== Ubiquitin carboxyl-terminal hydrolase 47 (Usp47), Drosophila melanogaster ==

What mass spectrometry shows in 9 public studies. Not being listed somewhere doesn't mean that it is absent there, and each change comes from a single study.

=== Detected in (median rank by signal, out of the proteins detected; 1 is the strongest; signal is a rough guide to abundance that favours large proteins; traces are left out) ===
- prepupa [rank 880 of 6900 (1 study)]
- preblastoderm embryo extract [rank 850 of 2500 (1 study)]
- larva [rank 1300 of 5100 (2 studies, 920 to 1700)]
- testis [rank 1500 of 5700 (1 study)]
- S2R+ cells [rank 1400 of 4200 (1 study)]
- embryo [rank 990 of 1600 (1 study)]
- head [rank 2200 of 5800 (2 studies, 2100 to 2200)]

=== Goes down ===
- POLγ exonuclease-deficient mtDNA mutator vs tamas wild-type control — fat body of third instar Drosophila melanogaster larvae — 1.5× (n=4)
- Fl(2)d knockdown vs lacZ control knockdown — Drosophila S2R+ cells — 1.7× (n=4)

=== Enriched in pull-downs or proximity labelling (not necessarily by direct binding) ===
- cytosolic V5-TurboID vs lacZ without TurboID — NeutrAvidin pull-downs of biotinylated proteins from fat body of Drosophila melanogaster larvae 6 h after wing imaginal disc ablation — quantified only in cytosolic V5-TurboID (n=3)